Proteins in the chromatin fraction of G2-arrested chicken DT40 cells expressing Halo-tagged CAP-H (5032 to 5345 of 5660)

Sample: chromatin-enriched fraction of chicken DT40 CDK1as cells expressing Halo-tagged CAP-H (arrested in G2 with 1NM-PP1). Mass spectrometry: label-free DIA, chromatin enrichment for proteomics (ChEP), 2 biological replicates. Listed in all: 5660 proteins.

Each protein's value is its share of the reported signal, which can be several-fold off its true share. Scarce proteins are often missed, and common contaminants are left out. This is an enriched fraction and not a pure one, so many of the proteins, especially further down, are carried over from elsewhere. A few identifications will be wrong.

Symbol	Protein id	Protein	Share (ppm)
KNDC1	A0A8V0ZKV5	Kinase non-catalytic C-lobe domain-containing protein 1	3.9
UQCRHL	A0A8V0ZYY5	Ubiquinol-cytochrome c reductase hinge protein like	3.9
BAG5	A0A1D5PX02	BAG family molecular chaperone regulator 5	3.9
NDUFS2	A0A8V1AEY5	NADH dehydrogenase [ubiquinone] iron-sulfur protein 2, mitochondrial	3.9
USP38	A0A1D5P874	Ubiquitin specific peptidase 38	3.9
CHP1	Q5ZM44	Calcineurin B homologous protein 1	3.9
CZH18ORF25	A0A8V0YG14	E3 ubiquitin-protein ligase Arkadia N-terminal domain-containing protein	3.9
ABHD12	Q5ZIN0	Lysophosphatidylserine lipase ABHD12	3.9
LOC107050964	A0A8V0XGF4	Ferredoxin-2, mitochondrial	3.9
CACUL1	Q5ZMM9	CDK2 associated cullin domain 1	3.9
PLCG1	A0A8V0ZHR0	1-phosphatidylinositol 4,5-bisphosphate phosphodiesterase gamma	3.9
TMEM43	E1BUH7	Transmembrane protein 43	3.9
PABPC4	E1C903	Polyadenylate-binding protein	3.9
STIM1	A0A8V0XCW6	Stromal interaction molecule 1	3.9
TTC30B	A0A8V1AD13	Tetratricopeptide repeat protein 30	3.9
OTUD7B	A0A8V1AHL3	ubiquitinyl hydrolase 1	3.9
EMB	A2MXY3	Embigin	3.9
FLCN	E1BQH1	Folliculin	3.9
SLC7A6	A0A8V0ZSS8	Y+L amino acid transporter 2	3.8
CLIC6	A0A8V0YHF3	Chloride intracellular channel protein	3.8
PURA	A0A1D5PBN9	Purine rich element binding protein A	3.8
POFUT1	Q8AWB4	GDP-fucose protein O-fucosyltransferase 1	3.8
LOC100859602	A0A8V0YA34	SWIM-type domain-containing protein	3.8
UNC13D	A0A8V1AQ62	Unc-13 homolog D	3.8
PIK3CA	O42391	phosphatidylinositol-4,5-bisphosphate 3-kinase	3.8
C20orf112	A0A1D5P4K7	Nucleolar protein 4 like	3.8
EMC7	E1C0R9	ER membrane protein complex subunit 7	3.8
RIPK1	Q5F3U2	Receptor interacting serine/threonine kinase 1	3.8
NDUFS7	A0A8V1AH40	NADH dehydrogenase [ubiquinone] iron-sulfur protein 7, mitochondrial	3.8
POLR3GL	A0A8V1AFA5	DNA-directed RNA polymerase III subunit	3.8
BRWD3	A0A8V0ZA41	Bromodomain and WD repeat domain containing 3	3.8
A0A8V0XZ78	A0A8V0XZ78	Coiled-coil domain containing 9	3.8
LRRC41	A0A8V0ZYT7	Leucine-rich repeat-containing protein 41	3.8
A0A8V0X2V5	A0A8V0X2V5	SRCR domain-containing protein	3.7
HACL1	A0A8V0XEK2	2-hydroxyacyl-CoA lyase 1	3.7
FLNB	A0A1D5NYG3	Filamin B	3.7
SLC30A7	Q5MNV6	Zinc transporter 7	3.7
TSTA3	A0A8V0XUH8	GDP-L-fucose synthase	3.7
SHF	A0A8V0ZMF8	Src homology 2 domain containing F	3.7
TIMM13	A0A8V1ADI7	Mitochondrial import inner membrane translocase subunit	3.7
DDT	Q5ZMG0	D-dopachrome decarboxylase	3.7
A0A8V0ZDM1	A0A8V0ZDM1	Apoptosis-stimulating of p53 protein 2-like RA domain-containing protein	3.7
MRPL17	F1NHT8	Large ribosomal subunit protein bL17m	3.7
STK17A	A0A1D5PV76	Serine/threonine kinase 17a	3.7
PHLPP2	A0A8V0XYE1	PH domain and leucine rich repeat protein phosphatase 2	3.7
RAP1GAP2	Q5ZMV8	Rap1 GTPase-activating protein 2	3.7
PYCRL	A0A8V0Y326	Pyrroline-5-carboxylate reductase	3.7
A0A1D5PWK8	A0A1D5PWK8	Synthesis of cytochrome C oxidase 1	3.7
TLE1	A0A8V0YZX5	TLE family member 1, transcriptional corepressor	3.7
ENDOUL	A0A8V0YCC6	Uridylate-specific endoribonuclease	3.7
LRRC57	A0A8V0ZA54	Leucine rich repeat containing 57	3.7
VPS8	A0A8V0ZSS0	VPS8 subunit of CORVET complex	3.7
PIK3R6	A0A8V1AND6	Phosphoinositide-3-kinase regulatory subunit 6	3.7
ZNF692	A0A8V0X6Q1	Zinc finger protein 692	3.7
KCTD20	A0A8V0ZZ55	Potassium channel tetramerization domain containing 20	3.7
LCP1	A0A8V0XLM7	Lymphocyte cytosolic protein 1	3.7
OSBPL1A	A0A8V0XLW6	Oxysterol-binding protein	3.7
BLZF1	E1C3Q8	Basic leucine zipper nuclear factor 1	3.7
MFN1	A0A8V0ZCG3	Mitofusin 1	3.7
ANAPC16	A0A8V0ZKB0	Anaphase-promoting complex subunit 16	3.6
DYRK1A	A0A8V0YIV6	Dual specificity tyrosine-phosphorylation-regulated kinase 1A	3.6
TTPAL	A0A8V0ZRU8	Alpha tocopherol transfer protein like	3.6
DNAH1	A0A8V1A4F4	Dynein axonemal heavy chain 1	3.6
FAAH	A0A8V1ACD9	Fatty acid amide hydrolase	3.6
RPL39	Q98TF5	Large ribosomal subunit protein eL39	3.6
BDH2	A0A8V0YS74	Dehydrogenase/reductase SDR family member 6	3.6
A0A8V0XVS8	A0A8V0XVS8	Amine oxidase domain-containing protein	3.6
FBXW8	F1NDZ6	F-box and WD repeat domain containing 8	3.6
STX18	A0A8V0Y2U5	Syntaxin-18	3.6
MTHFS	A0A8V0ZI79	5-formyltetrahydrofolate cyclo-ligase	3.6
THAP5	Q5ZHN5	THAP domain-containing protein 5	3.6
SNX5	F1P337	Sorting nexin	3.6
NAT9	A0A8V1AEB6	N-acetyltransferase 9 (putative)	3.6
MAP4K3	A0A8V0YTR2	Mitogen-activated protein kinase kinase kinase kinase 3	3.5
EPN2	A0A3Q2UI02	Epsin 2	3.5
TMEM120A	A0A8V1AL89	Ion channel TACAN	3.5
ERCC6L2	A0A8V0XZD2	DNA excision repair protein ERCC-6-like 2	3.5
TRAPPC13	A0A8V0YM10	Trafficking protein particle complex subunit 13	3.5
IL2RG	A0A8V0Z5Q4	Interleukin 2 receptor subunit gamma	3.5
VPS50	Q5ZKV9	Syndetin	3.5
TTC25	A0A8V0ZSQ0	Outer dynein arm-docking complex subunit 4	3.5
TMEM147	A0A8V0X6N4	BOS complex subunit TMEM147	3.5
NFU1	A0A8V0Z363	NFU1 iron-sulfur cluster scaffold homolog, mitochondrial	3.5
ZSWIM8	A0A8V0ZIA9	Zinc finger SWIM-type containing 8	3.5
KIAA1468	A0A8V0YC62	RAB11 binding and LisH domain, coiled-coil and HEAT repeat containing	3.5
C15ORF40	A0A8V0YYP1	Uncharacterized protein	3.5
TMEM233	A0A8V0ZUT5	Transmembrane protein 233	3.5
RTKN	A0A8V0XPG0	Rhotekin	3.5
FGD3	A0A1D5NVP9	FYVE, RhoGEF and PH domain containing 3	3.5
A0A8V0ZIN8	A0A8V0ZIN8	Coenzyme A synthase	3.5
DYNC2LI1	A0A8V0ZKC9	Cytoplasmic dynein 2 light intermediate chain 1	3.4
PI4K2A	A0A8V0Z836	Phosphatidylinositol 4-kinase type 2	3.4
IL26	A0A8V0YK22	Interleukin family protein	3.4
UGP2	A0A1D5P0A1	UTP--glucose-1-phosphate uridylyltransferase	3.4
TBC1D13	A0A8V1AH51	TBC1 domain family member 13	3.4
CEP89	A0A8V0ZV66	Centrosomal protein 89	3.4
PRKAG2	A0A8V1AEV9	Protein kinase AMP-activated non-catalytic subunit gamma 2	3.4
GPN2	A0A8V0YC06	GPN-loop GTPase 2	3.4
TYW5	E1C7T6	tRNA wybutosine-synthesizing protein 5	3.4
SNX10	A0A8V0X400	Sorting nexin 10	3.4
PECR	A0A8V0ZIT7	Peroxisomal trans-2-enoyl-CoA reductase	3.4
ARHGAP1	A0A8V0ZKK5	Rho GTPase activating protein 1	3.4
CERS5	A0A8V0ZL85	Ceramide synthase 5	3.4
SFR1	E1BXS0	Swi5-dependent recombination DNA repair protein 1 homolog	3.4
MICU1	A0A8V0ZK05	Calcium uptake protein 1, mitochondrial	3.4
C2CD2L	A0A8V0ZZD2	C2CD2 like	3.4
PCASP1	A0A1D5P1T2	MALT1 paracaspase	3.4
BTRC	A0A8V0Z687	Beta-transducin repeat containing E3 ubiquitin protein ligase	3.4
TRMU	Q5ZKW0	Mitochondrial tRNA-specific 2-thiouridylase 1	3.4
GLT8D1	A0A8V1ABX1	Glycosyltransferase 8 domain-containing protein 1	3.3
MRPL49	A0A8V0X1Z0	Large ribosomal subunit protein mL49	3.3
ADAM10	A0A8V1A2G9	Disintegrin and metalloproteinase domain-containing protein 10	3.3
SNX14	A0A8V0XLS9	Sorting nexin 14	3.3
IFT22	A0A8V1ABR7	Intraflagellar transport protein 22 homolog	3.3
VAMP3	F1P4I3	Vesicle-associated membrane protein 3	3.3
SPATA5L1	A0A8V0YN55	Spermatogenesis associated 5 like 1	3.3
UEVLD	A0A8V1A5C6	Tumor susceptibility 101	3.3
AKT3	A0A1D5NTY9	non-specific serine/threonine protein kinase	3.3
MYO9B	A0A8V1AFP8	Myosin IXB	3.3
SLC29A1	A0A8V0ZHI1	Solute carrier family 29 member 1 (Augustine blood group)	3.3
HYCC1	Q5ZM13	Hyccin	3.3
DDRGK1	A0A8V0Z3L3	DDRGK domain-containing protein 1	3.3
BPGM	A0A8V0YSE8	Phosphoglycerate mutase	3.3
EDARADD	A0A8V0Y2Q4	EDAR associated death domain	3.3
PTPN7	A0A1D5PFJ3	protein-tyrosine-phosphatase	3.3
IFFO1	A0A8V0ZNP0	Intermediate filament family orphan 1	3.3
NUDT19	Q5ZL13	Acyl-coenzyme A diphosphatase NUDT19	3.3
RAPGEF6	A0A8V0YWD7	Rap guanine nucleotide exchange factor 2	3.3
EEPD1	A0A8V0Z915	Endonuclease/exonuclease/phosphatase family domain-containing protein 1	3.3
ATP6V1G1	A0A8V1AM14	V-type proton ATPase subunit G	3.2
SENP8	R4GKQ2	SUMO/sentrin peptidase family member, NEDD8 specific	3.2
DNAJC14	A0A8V1A5T7	J domain-containing protein	3.2
FANCC	A0A8V0Y574	Fanconi anemia group C protein homolog	3.2
ENSA	Q5ZIF8	Alpha-endosulfine	3.2
PTDSS1	Q5ZM65	Phosphatidylserine synthase 1	3.2
OSBPL8	A0A8V0YMJ1	Oxysterol-binding protein	3.2
LOC415664	A0A8V1A4F5	C-factor	3.2
NCBP2AS2	A0A8V0Z708	Uncharacterized protein	3.2
DDX28	A0A8V1A4K4	RNA helicase	3.2
KLHL11	A0A8V0ZS98	Kelch like family member 11	3.2
A0A8V0Y8Z7	A0A8V0Y8Z7	Kinase	3.2
LIMK2	P53666	LIM domain kinase 2	3.2
COMMD8	R4GIV5	COMM domain containing 8	3.2
PRRC1	Q5F3I0	Protein PRRC1	3.2
TMEM199	A0A8V1ANL7	Transmembrane protein 199	3.2
LOC121112239	A0A8V0X5M4	Uncharacterized protein	3.1
MTERF4	A0A8V1A7J1	Mitochondrial transcription termination factor 4	3.1
MRPS30	A0A8V0Y9J9	Mitochondrial ribosomal protein S30	3.1
C1orf74	A0A8V1AFS7	Chromosome 1 open reading frame 74	3.1
RMI2	Q5ZM20	RecQ-mediated genome instability protein 2	3.1
RBM18	A0A8V1AID0	Probable RNA-binding protein 18	3.1
TMEM120B	A0A3Q2UHS0	Transmembrane protein 120B	3.1
WDR41	A0A8V0Y8F3	WD repeat domain 41	3.1
FAM118B	A0A8V0ZX77	Protein FAM118B	3.1
NUDT9	A0A8V0XAH5	Nudix hydrolase 9	3.1
EIF2AK4	A0A8V0ZWC7	non-specific serine/threonine protein kinase	3.1
HECA	A0A8V0XR14	Hdc homolog, cell cycle regulator	3.1
CRYL1	A0A8V0XPP8	L-gulonate 3-dehydrogenase	3.1
CTSC	A0A8V0XNR7	Dipeptidyl peptidase 1	3.1
RIMBP2	A0A8V0ZLX7	RIMS binding protein 2	3.1
SCAP	A0A3Q3ANV4	Sterol regulatory element-binding protein cleavage-activating protein	3.1
A0A8V1A352	A0A8V1A352	Uncharacterized protein	3.1
SIKE1	A0A8V1A7C6	Suppressor of IKBKE 1	3.1
PIGT	F1P2G6	Phosphatidylinositol glycan anchor biosynthesis class T	3.1
LOC107056801	A0A8V0X4C9	Guanosine-3',5'-bis(diphosphate) 3'-pyrophosphohydrolase MESH1	3.1
PLEKHF1	A0A8V0ZPT2	Pleckstrin homology and FYVE domain containing 1	3.1
LOC121108872	A0A8V0X822	Uncharacterized protein	3.1
DHDDS	A0A1D5P0D0	Alkyl transferase	3.1
DEGS1	Q5F3C1	Sphingolipid delta(4)-desaturase DES1	3.1
CFAP410	A0A8V1A326	Cilia and flagella associated protein 410	3
DNAJC1	A0A8V0XW42	DnaJ heat shock protein family (Hsp40) member C1	3
FMC1	A0A8V0YFL9	Protein FMC1 homolog	3
PBLD	A0A8V0ZSL1	Phenazine biosynthesis like protein domain containing	3
Zfp36l1	S5TQ07	mRNA decay activator protein ZFP36	3
ENDOG	A0A8V1A9K2	Endonuclease	3
WRAP73	A0A8V0ZHU3	WD repeat containing, antisense to TP73	3
GFPT2	A0A8V0YRG4	glutamine--fructose-6-phosphate transaminase (isomerizing)	3
MAPK8	A0A3Q2TY19	Stress-activated protein kinase JNK	3
DUSP19	A0A8V0YC26	protein-tyrosine-phosphatase	3
HIGD1C	A0A8V1AA24	HIG1 hypoxia inducible domain family member 1C	3
ERN2	A0A8V0Z6T1	non-specific serine/threonine protein kinase	3
MRPL51	Q5ZKG1	Large ribosomal subunit protein mL51	3
LOC416924	A0A8V1A2N0	DUF2428 domain-containing protein	3
NUGGC	A0A1L1RPC1	Dynamin N-terminal domain-containing protein	3
CNGA3	A0A8V0YZ71	Cyclic nucleotide gated channel alpha 3	3
PDE3B	A0A8V0ZTR9	Phosphodiesterase	3
MAP2K5	A0A8V0YZK8	mitogen-activated protein kinase kinase	3
ZBTB39	A0A8V1A4F6	Zinc finger and BTB domain containing 39	3
MTMR3	A0A8V0X4W3	Phosphatidylinositol-3-phosphate phosphatase	3
ERO1A	A0A8V0YY13	ERO1-like protein alpha	3
COX6A1	A0A8V0ZC01	Cytochrome c oxidase subunit	2.9
UBXN6	A0A8V1AAH8	UBX domain protein 6	2.9
A0A8V0ZDL9	A0A8V0ZDL9	TTLL3 monoglycylase	2.9
NUMB	A0A8V0ZGI6	Protein numb homolog	2.9
DYNC1LI2	A0A8V0XRZ5	Dynein light intermediate chain	2.9
TCEANC	A0A8V0XFZ6	Transcription elongation factor A N-terminal and central domain containing	2.9
MTF1	Q5ZLE7	Metal regulatory transcription factor 1	2.9
KATNBL1	A0A8V0ZHI9	Katanin regulatory subunit B1 like 1	2.9
TBC1D10A	A0A8V0X4R4	TBC1 domain family member 10A	2.9
HIBCH	Q5ZJ60	3-hydroxyisobutyryl-CoA hydrolase, mitochondrial	2.9
AP5Z1	A0A8V0ZI01	Adaptor related protein complex 5 subunit zeta 1	2.9
SDCCAG8	A0A8V0XTJ0	Serologically defined colon cancer antigen 8	2.9
TBC1D2B	A0A8V0ZS67	TBC1 domain family member 2B	2.9
ALG9	A0A8V0ZKG9	Mannosyltransferase	2.9
NF2	A0A8V0WZJ7	Neurofibromin 2	2.9
VPS39	A0A8V0ZEY6	VPS39 subunit of HOPS complex	2.9
LOC107051359	A0A8V0Z6C2	N-acetyl-D-glucosamine kinase	2.9
SEL1L	A0A8V0XTH6	SEL1L adaptor subunit of ERAD E3 ubiquitin ligase	2.9
GSTK1	F1N9G6	Glutathione S-transferase kappa	2.9
MRPS21	A0A8V1ALD7	Mitochondrial ribosomal protein S21	2.9
LRRC34	A0A8V0Z4X2	Leucine rich repeat containing 34	2.8
SYNGR3	Q5ZLN6	Synaptogyrin	2.8
C18orf8	A0A8V0XNE9	Regulator of MON1-CCZ1	2.8
CHCHD4	A0A8V0ZPI7	Coiled-coil-helix-coiled-coil-helix domain containing 4	2.8
CPOX	A0A8V0XKY4	coproporphyrinogen oxidase	2.8
EBAG9	A0A8V0XYC9	Estrogen receptor binding site associated, antigen, 9	2.8
RTN1	A0A8V0YSQ3	Reticulon	2.8
ALG11	A0A8V0X5Y1	GDP-Man:Man(3)GlcNAc(2)-PP-Dol alpha-1,2-mannosyltransferase	2.8
ALG8	A0A8V0XDL7	Alpha-1,3-glucosyltransferase	2.8
ZMYND19	Q802T0	MIZIP protein	2.8
PYROXD1	A0A8V0YNN2	Pyridine nucleotide-disulfide oxidoreductase domain-containing protein 1	2.8
IPP	A0A8V1AD60	Intracisternal A particle-promoted polypeptide	2.8
CCPG1	Q5ZM60	Cell cycle progression protein 1	2.8
OCRL	A0A8V0YRC1	phosphoinositide 5-phosphatase	2.8
RBM46	A0A8V0YQQ0	RNA binding motif protein 46	2.8
WDR25	A0A8V0Z460	WD repeat domain 25	2.8
MYO1D	A0A8V0ZQP1	Unconventional myosin-Id	2.7
ERBB2	A0A8V0ZXS7	Receptor protein-tyrosine kinase	2.7
DAPK1	A0A8V0Y7C3	non-specific serine/threonine protein kinase	2.7
MRPL12	A0A8V1ALS2	Mitochondrial ribosomal protein L12	2.7
GNB1L	A0A8V1A5Q7	G protein subunit beta 1 like	2.7
DENND6A	Q5F3L4	Protein DENND6A	2.7
APOA1BP	A0A8V1AJ89	NAD(P)H-hydrate epimerase	2.7
COL4A3BP	A0A8V0Y7K8	Ceramide transfer protein	2.7
ISOC1	A0A8V0Y508	Isochorismatase domain-containing protein 1	2.7
TMEM161A	A0A8V1AJG8	Transmembrane protein 161A	2.7
TRIM65	A0A8V1AQ52	Tripartite motif containing 65	2.7
KPTN	A0A1D5PJB7	KICSTOR complex protein kaptin	2.7
PEX11B	A0A8V1AGN3	Peroxisomal biogenesis factor 11 beta	2.7
CFAP36	A0A8V0YZT6	Cilia- and flagella-associated protein 36	2.7
PLA2R1	A0A8V0ZHQ7	Phospholipase A2 receptor 1	2.7
TAX1BP3	A0A8V1ANM3	Tax1-binding protein 3	2.7
AGK	A0A8V0YKJ3	Acylglycerol kinase, mitochondrial	2.7
PCGF3	A0A8V0YG32	Polycomb group ring finger 3	2.7
PLEKHM1	A0A8V1A7J0	Pleckstrin homology and RUN domain containing M1	2.7
THRA	P04625	Thyroid hormone receptor alpha	2.7
PRPS2	Q5ZI49	Ribose-phosphate pyrophosphokinase 2	2.7
TOLLIP	Q5ZK05	Toll-interacting protein	2.7
GBA2	A0A8V0Y789	Non-lysosomal glucosylceramidase	2.6
CRELD2	A0A8V0Y1R9	Cysteine rich with EGF like domains 2	2.6
CAMSAP2	A0A8V0YD43	Calmodulin regulated spectrin associated protein family member 2	2.6
A0A8V0XNL9	A0A8V0XNL9	RING-type domain-containing protein	2.6
PAOX	A0A8V0ZQU7	Polyamine oxidase	2.6
APOOL	Q5ZK55	MICOS complex subunit MIC27	2.6
SMURF2	A0A8V1AC55	E3 ubiquitin-protein ligase	2.6
SARS2	A0A8V0Y8M6	serine--tRNA ligase	2.6
DACT2	A0A8V0XT54	Dishevelled binding antagonist of beta catenin 2	2.6
ZCCHC14	A0A8V0XRR1	Zinc finger CCHC-type containing 14	2.6
ALDH1A2	O93344	Retinal dehydrogenase 2	2.6
A0A8V1A166	A0A8V1A166	HYLS1 centriolar and ciliogenesis associated	2.6
YDJC	A0A8V0ZX16	Carbohydrate deacetylase	2.6
EMC6	A0A8V1AF33	ER membrane protein complex subunit 6	2.6
SIX5	A0A8V0YXE0	SIX homeobox 4	2.6
MEX3D	A0A8V1A5N7	Mex-3 RNA binding family member D	2.6
ABRACL	A0A8V0XR28	Costars family protein ABRACL	2.6
TBC1D14	A0A8V0YBQ2	TBC1 domain family member 14	2.6
A0A8V0XJN8	A0A8V0XJN8	Nesprin-1	2.6
KBTBD8	A0A1D5PX74	Kelch repeat and BTB domain-containing protein 8	2.6
MAIP1	A0A8V0ZXE8	Matrix AAA peptidase interacting protein 1	2.6
FBXL14	A0A1D5PZ57	F-box and leucine rich repeat protein 14	2.6
GPR89	Q5F448	Golgi pH regulator	2.6
MARCHF5	Q5ZJ41	E3 ubiquitin-protein ligase MARCHF5	2.6
NDUFV2	A0A1D5PI06	NADH dehydrogenase [ubiquinone] flavoprotein 2, mitochondrial	2.6
PEX14	A0A8V0YXV6	Peroxisomal membrane protein PEX14	2.6
FGFR1OP	A0A8V0XVI3	Centrosomal protein 43	2.5
RASA1	A0A8V0XNP5	Ras GTPase-activating protein 1	2.5
SEC22A	Q5ZIC5	SEC22 homolog A, vesicle trafficking protein	2.5
LOC421792	A0A8V0XLX3	Rhodanese domain-containing protein	2.5
RARS2	A0A8V0XEC3	Probable arginine--tRNA ligase, mitochondrial	2.5
ISPD	A0A8V0XCK8	D-ribitol-5-phosphate cytidylyltransferase	2.5
ERLIN1	A0A8V0ZIT1	Erlin-1	2.5
GGPS1	A0A1D5NWX3	Geranylgeranyl diphosphate synthase 1	2.5
G6PC3	A0A8V0ZVS0	glucose-6-phosphatase	2.5
AHCYL2	A0A8V0XM30	Adenosylhomocysteinase like 2	2.5
STAM2	A0A8V0Y8L3	Signal transducing adaptor molecule 2	2.5
SLC38A1	F1NYN5	Solute carrier family 38 member 1	2.5
FBXO33	F1NBR9	F-box protein 33	2.5
ATP5J2	A0A8V0ZQN7	ATP synthase subunit f, mitochondrial	2.5
ERBIN	A0A8V0YHK9	Erbb2 interacting protein	2.5
ABCC5	A0A8V0Z5L8	ATP binding cassette subfamily C member 5	2.5
PIGK	Q5F451	GPI-anchor transamidase	2.4
TMEM41B	Q5ZIL6	Transmembrane protein 41B	2.4
DHRS7B	F1NH35	Dehydrogenase/reductase SDR family member 7B	2.4
TLCD1	F1NZP5	TLC domain-containing protein 1	2.4
HIVEP1	A0A8V0Y7E4	HIVEP zinc finger 1	2.4
UXS1	E1BV28	UDP-glucuronic acid decarboxylase 1	2.4
NPRL3	F1NEU3	GATOR complex protein NPRL3	2.4
TMLHE	Q5F4B3	Trimethyllysine dioxygenase, mitochondrial	2.4
THADA	A8C754	tRNA (32-2'-O)-methyltransferase regulator THADA	2.4
ACAC	P11029	Acetyl-CoA carboxylase	2.4
GPSM2	A0A8V0YCV2	G-protein-signaling modulator 2	2.4
PIK3R1	A0A3Q3ACS4	Phosphatidylinositol 3-kinase regulatory subunit alpha	2.4
SLC35E1	F1NE93	Solute carrier family 35 member E1	2.4
NISCH	A0A8V1A6X1	Nischarin	2.4
DTX3L	A0A8V0ZF21	E3 ubiquitin-protein ligase	2.4
ARPC5	A0A8V0YBG6	Actin related protein 2/3 complex subunit 5	2.4
IFT27	A0A1D5PME6	Intraflagellar transport 27	2.4
SEC11C	A0A8V0YDP0	Signal peptidase complex catalytic subunit SEC11	2.4
WDR7	A0A8V0Y4I9	WD repeat domain 7	2.4
PCYOX1L	A0A8V0YEK9	Prenylcysteine oxidase 1 like	2.4
MRPS12	A0A8V0XW97	Mitochondrial ribosomal protein S12	2.4
ABHD13	Q5ZJL8	Protein ABHD13	2.4
RWDD3	A0A8V0ZWL8	RWD domain-containing protein 3	2.4
ETAA1	R4GJN9	ETAA1 activator of ATR kinase	2.4